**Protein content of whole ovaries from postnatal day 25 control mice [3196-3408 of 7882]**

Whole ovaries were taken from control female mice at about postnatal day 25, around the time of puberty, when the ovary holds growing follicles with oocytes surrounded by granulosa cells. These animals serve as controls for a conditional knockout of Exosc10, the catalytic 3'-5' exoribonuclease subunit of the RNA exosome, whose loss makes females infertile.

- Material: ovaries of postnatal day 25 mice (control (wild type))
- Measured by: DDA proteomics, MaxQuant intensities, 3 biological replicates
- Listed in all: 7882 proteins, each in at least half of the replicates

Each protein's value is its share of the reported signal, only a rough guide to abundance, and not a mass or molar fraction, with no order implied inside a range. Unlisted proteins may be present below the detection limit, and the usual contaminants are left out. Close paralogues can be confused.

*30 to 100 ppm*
Gene,Accession,Protein
Abcf3,Q8K268,ATP-binding cassette sub-family F member 3
Adar,Q99MU3,Double-stranded RNA-specific adenosine deaminase
Adhfe1,Q8R0N6,"Hydroxyacid-oxoacid transhydrogenase, mitochondrial"
Aebp1,Q640N1,Adipocyte enhancer-binding protein 1
Ahcyl2,Q68FL4,Putative adenosylhomocysteinase 3
Aldh1l1,Q8R0Y6,Cytosolic 10-formyltetrahydrofolate dehydrogenase
Anapc4,Q91W96,Anaphase-promoting complex subunit 4
Ankrd13a,Q80UP5,Ankyrin repeat domain-containing protein 13A
Apoc3,P33622,Apolipoprotein C-III
Arfgef1,G3X9K3,Brefeldin A-inhibited guanine nucleotide-exchange protein 1
Arl8a,Q8VEH3,ADP-ribosylation factor-like protein 8A
Atf7,Q8R0S1,Cyclic AMP-dependent transcription factor ATF-7
Atp6v1c1,Q9Z1G3,V-type proton ATPase subunit C 1
Atp6v1e2,Q9D593,V-type proton ATPase subunit E 2
Babam2,Q8K3W0,BRISC and BRCA1-A complex member 2
Bcl7a,Q9CXE2,B-cell CLL/lymphoma 7 protein family member A
Cand2,Q6ZQ73,Cullin-associated NEDD8-dissociated protein 2
Capn1,O35350,Calpain-1 catalytic subunit
Ccdc22,Q9JIG7,Coiled-coil domain-containing protein 22
Cd99l2,Q8BIF0,CD99 antigen-like protein 2
Cdk6,Q64261,Cyclin-dependent kinase 6
Chchd5,Q9CQP3,Coiled-coil-helix-coiled-coil-helix domain-containing protein 5
Chmp7,Q8R1T1,Charged multivesicular body protein 7
Cnot9,Q9JKY0,CCR4-NOT transcription complex subunit 9
Cog7,Q3UM29,Conserved oligomeric Golgi complex subunit 7
Commd8,Q9CZG3,COMM domain-containing protein 8
Comtd1,Q8BIG7,Catechol O-methyltransferase domain-containing protein 1
Cpsf1,Q9EPU4,Cleavage and polyadenylation specificity factor subunit 1
Crebbp,P45481,Histone lysine acetyltransferase CREBBP
Crot,Q9DC50,Peroxisomal carnitine O-octanoyltransferase
Csnk1a1,Q8BK63,Casein kinase I isoform alpha
Ctdp1,Q7TSG2,RNA polymerase II subunit A C-terminal domain phosphatase
Cul5,Q9D5V5,Cullin-5
Cux1,P53564,Homeobox protein cut-like 1
Cxxc1,Q9CWW7,CXXC-type zinc finger protein 1
Cyp2s1,Q9DBX6,Cytochrome P450 2S1
Cyp51a1,Q8K0C4,Lanosterol 14-alpha demethylase
Dars2,Q8BIP0,"Aspartate--tRNA ligase, mitochondrial"
Dbr1,Q923B1,Lariat debranching enzyme
Dcp1a,Q91YD3,mRNA-decapping enzyme 1A
Dcun1d1,Q9QZ73,DCN1-like protein 1
Dcxr,Q91X52,L-xylulose reductase
Dlgap4,B1AZP2,Disks large-associated protein 4
Dnajc10,Q9DC23,DnaJ homolog subfamily C member 10
Dnm1,P39053,Dynamin-1
Drap1,Q9D6N5,Dr1-associated corepressor
Eef1e1,Q9D1M4,Eukaryotic translation elongation factor 1 epsilon-1
Ehmt2,Q9Z148,Histone-lysine N-methyltransferase EHMT2
Elac2,Q80Y81,Zinc phosphodiesterase ELAC protein 2
Emc4,Q9CZX9,ER membrane protein complex subunit 4
Emg1,O35130,Ribosomal RNA small subunit methyltransferase NEP1
Endog,O08600,"Endonuclease G, mitochondrial"
Epn1,Q80VP1,Epsin-1
Etv6,P97360,Transcription factor ETV6
Evl,P70429,Ena/VASP-like protein
Fam50a,Q9WV03,Protein FAM50A
Fhl3,Q9R059,Four and a half LIM domains protein 3
Flot1,O08917,Flotillin-1
Fmnl2,A2APV2,Formin-like protein 2
Fmod,P50608,Fibromodulin
Foxp4,Q9DBY0,Forkhead box protein P4
Fsip2,A2ARZ3,Fibrous sheath-interacting protein 2
Fst,P47931,Follistatin
Fzd2,Q9JIP6,Frizzled-2
Gab2,Q9Z1S8,GRB2-associated-binding protein 2
Gabarap,Q9DCD6,Gamma-aminobutyric acid receptor-associated protein
Gale,Q8R059,UDP-glucose 4-epimerase
Gda,Q9R111,Guanine deaminase
Gkap1,Q9JMB0,G kinase-anchoring protein 1
Glmp,Q9JHJ3,Glycosylated lysosomal membrane protein
Gltp,Q9JL62,Glycolipid transfer protein
Gna13,P27601,Guanine nucleotide-binding protein subunit alpha-13
Gnao1,P18872,Guanine nucleotide-binding protein G(o) subunit alpha
Gorasp1,Q91X51,Golgi reassembly-stacking protein 1
Gprasp1,Q5U4C1,G-protein coupled receptor-associated sorting protein 1
Gramd1b,Q80TI0,Protein Aster-B
Gusb,P12265,Beta-glucuronidase
Hdhd3,Q9CYW4,Haloacid dehalogenase-like hydrolase domain-containing protein 3
Hexim1,Q8R409,Protein HEXIM1
Hip1,Q8VD75,Huntingtin-interacting protein 1
HVM51_MOUSE,P06330,Ig heavy chain V region AC38 205.12
Ighm,P01872,Immunoglobulin heavy constant mu
Igsf11,P0C673,Immunoglobulin superfamily member 11
Irf3,P70671,Interferon regulatory factor 3
Itga5,P11688,Integrin alpha-5
Itga9,B8JK39,Integrin alpha-9
Itm2b,O89051,Integral membrane protein 2B
Jam3,Q9D8B7,Junctional adhesion molecule C
Kank3,Q9Z1P7,KN motif and ankyrin repeat domain-containing protein 3
Lage3,Q9CR70,EKC/KEOPS complex subunit Lage3
Ldb1,P70662,LIM domain-binding protein 1
Ldhc,P00342,L-lactate dehydrogenase C chain
Letmd1,Q924L1,LETM1 domain-containing protein 1
Lman2l,P59481,VIP36-like protein
Lnpk,Q7TQ95,Endoplasmic reticulum junction formation protein lunapark
Lsm1,Q8VC85,U6 snRNA-associated Sm-like protein LSm1
M1ap,Q9Z0E1,Meiosis 1 arrest protein
Mad1l1,Q9WTX8,Mitotic spindle assembly checkpoint protein MAD1
Map2k6,P70236,Dual specificity mitogen-activated protein kinase kinase 6
Map3k4,O08648,Mitogen-activated protein kinase kinase kinase 4
Mcee,Q9D1I5,"Methylmalonyl-CoA epimerase, mitochondrial"
Mnt,O08789,Max-binding protein MNT
Mrps24,Q9CQV5,Small ribosomal subunit protein uS3m
Mrps26,Q80ZS3,Small ribosomal subunit protein mS26
Mrps6,P58064,Small ribosomal subunit protein bS6m
Mtmr2,Q9Z2D1,"Phosphatidylinositol-3,5-bisphosphate 3-phosphatase MTMR2"
Mtnd5,P03921,NADH-ubiquinone oxidoreductase chain 5
Mvk,Q9R008,Mevalonate kinase
Myo1d,Q5SYD0,Unconventional myosin-Id
Ncaph,Q8C156,Condensin complex subunit 2
Ncor2,Q9WU42,Nuclear receptor corepressor 2
Neu3,Q9JMH7,Sialidase-3
Nhsl2,B1AXH1,NHS-like protein 2
Nisch,Q80TM9,Nischarin
Nrbp1,Q99J45,Nuclear receptor-binding protein
Nsdhl,Q9R1J0,"Sterol-4-alpha-carboxylate 3-dehydrogenase, decarboxylating"
Numb,Q9QZS3,Protein numb homolog
Pard6b,Q9JK83,Partitioning defective 6 homolog beta
Parg,O88622,Poly(ADP-ribose) glycohydrolase
Pdcl,Q9DBX2,Phosducin-like protein
Pdpr,Q7TSQ8,"Pyruvate dehydrogenase phosphatase regulatory subunit, mitochondrial"
Pds5a,Q6A026,Sister chromatid cohesion protein PDS5 homolog A
Pex39,Q9D727,Peroxisomal biogenesis factor 39
Phf10,Q9D8M7,PHD finger protein 10
Pih1d1,Q9CQJ2,PIH1 domain-containing protein 1
Plekho2,Q8K124,Pleckstrin homology domain-containing family O member 2
Polb,Q8K409,DNA polymerase beta
Polr3c,Q9D483,DNA-directed RNA polymerase III subunit RPC3
Pomgnt1,Q91X88,"Protein O-linked-mannose beta-1,2-N-acetylglucosaminyltransferase 1"
Pon1,P52430,Serum paraoxonase/arylesterase 1
Pon2,Q62086,Serum paraoxonase/arylesterase 2
Ppp2r5c,Q60996,Serine/threonine-protein phosphatase 2A 56 kDa regulatory subunit gamma isoform
Ppp4r2,Q0VGB7,Serine/threonine-protein phosphatase 4 regulatory subunit 2
Prcp,Q7TMR0,Lysosomal Pro-X carboxypeptidase
Prkaa1,Q5EG47,5'-AMP-activated protein kinase catalytic subunit alpha-1
Prkaca,P05132,cAMP-dependent protein kinase catalytic subunit alpha
Prkag1,O54950,5'-AMP-activated protein kinase subunit gamma-1
Prp4k,Q61136,Serine/threonine-protein kinase PRP4 homolog
Prpf3,Q922U1,U4/U6 small nuclear ribonucleoprotein Prp3
Prpf38a,Q4FK66,Pre-mRNA-splicing factor 38A
Ptk2,P34152,Focal adhesion kinase 1
Ptp4a2,O70274,Protein tyrosine phosphatase type IVA 2
Ptpn1,P35821,Tyrosine-protein phosphatase non-receptor type 1
Ptprd,Q64487,Receptor-type tyrosine-protein phosphatase delta
Pus10,Q9D3U0,tRNA pseudouridine synthase Pus10
Pycard,Q9EPB4,Apoptosis-associated speck-like protein containing a CARD
Rabep2,Q91WG2,Rab GTPase-binding effector protein 2
Rap2c,Q8BU31,Ras-related protein Rap-2c
Rcor3,Q6PGA0,REST corepressor 3
Reps1,O54916,RalBP1-associated Eps domain-containing protein 1
Rfc3,Q8R323,Replication factor C subunit 3
Riox1,Q9JJF3,Ribosomal oxygenase 1
Rmdn1,Q9DCV4,Regulator of microtubule dynamics protein 1
Rrp1b,Q91YK2,Ribosomal RNA processing protein 1 homolog B
Rrs1,Q9CYH6,Ribosome biogenesis regulatory protein homolog
Rusf1,Q91W34,RUS family member 1
Sap130,Q8BIH0,Histone deacetylase complex subunit SAP130
Scrib,Q80U72,Protein scribble homolog
Sepsecs,Q6P6M7,O-phosphoseryl-tRNA(Sec) selenium transferase
Septin10,Q8C650,Septin-10
Serpina6,Q06770,Corticosteroid-binding globulin
Serpinf1,P97298,Pigment epithelium-derived factor
Sfxn2,Q925N2,Sideroflexin-2
Sh3glb1,Q9JK48,Endophilin-B1
She,Q8BSD5,SH2 domain-containing adapter protein E
Skic2,Q6NZR5,Superkiller complex protein 2
Slain2,Q8CI08,SLAIN motif-containing protein 2
Slbp,P97440,Histone RNA hairpin-binding protein
Slc12a7,Q9WVL3,Solute carrier family 12 member 7
Slc8a1,P70414,Sodium/calcium exchanger 1
Slk,O54988,STE20-like serine/threonine-protein kinase
Smap2,Q7TN29,Stromal membrane-associated protein 2
Snap47,Q8R570,Synaptosomal-associated protein 47
Snx27,Q3UHD6,Sorting nexin-27
Stk38,Q91VJ4,Serine/threonine-protein kinase 38
Stx4,P70452,Syntaxin-4
Stxbp2,Q64324,Syntaxin-binding protein 2
Svil,Q8K4L3,Supervillin
Swap70,Q6A028,Switch-associated protein 70
Sytl4,Q9R0Q1,Synaptotagmin-like protein 4
Tamm41,Q3TUH1,"Phosphatidate cytidylyltransferase, mitochondrial"
Tapbp,Q9R233,Tapasin
Tbc1d10b,Q8BHL3,TBC1 domain family member 10B
Tbc1d20,Q9D9I4,TBC1 domain family member 20
Tbl3,Q8C4J7,Transducin beta-like protein 3
Ten1,Q9D7K2,CST complex subunit TEN1
Thtpa,Q8JZL3,Thiamine-triphosphatase
Timm23,Q9WTQ8,Mitochondrial import inner membrane translocase subunit Tim23
Tmem126a,Q9D8Y1,Transmembrane protein 126A
Tmem70,Q921N7,"Transmembrane protein 70, mitochondrial"
Trappc4,Q9ES56,Trafficking protein particle complex subunit 4
Triap1,Q9D8Z2,TP53-regulated inhibitor of apoptosis 1
Trim25,Q61510,E3 ubiquitin/ISG15 ligase TRIM25
Trim26,Q99PN3,Tripartite motif-containing protein 26
Trir,Q9D735,Telomerase RNA component interacting RNase
Tubb1,A2AQ07,Tubulin beta-1 chain
Tubgcp2,Q921G8,Gamma-tubulin complex component 2
Txn2,P97493,"Thioredoxin, mitochondrial"
Ube2b,P63147,Ubiquitin-conjugating enzyme E2 B
Ube2g2,P60605,Ubiquitin-conjugating enzyme E2 G2
Vac14,Q80WQ2,Protein VAC14 homolog
Vamp3,P63024,Vesicle-associated membrane protein 3
Vmp1,Q99KU0,Vacuole membrane protein 1
Vps45,P97390,Vacuolar protein sorting-associated protein 45
Vps4a,Q8VEJ9,Vacuolar protein sorting-associated protein 4A
Wac,Q924H7,WW domain-containing adapter protein with coiled-coil
Wdhd1,P59328,WD repeat and HMG-box DNA-binding protein 1
Wdr75,Q3U821,WD repeat-containing protein 75
Wipi2,Q80W47,WD repeat domain phosphoinositide-interacting protein 2
Yy1,Q00899,Transcriptional repressor protein YY1
Zc3hc1,Q80YV2,Zinc finger C3HC-type protein 1
Zfp91,Q62511,E3 ubiquitin-protein ligase ZFP91
Zhx2,Q8C0C0,Zinc fingers and homeoboxes protein 2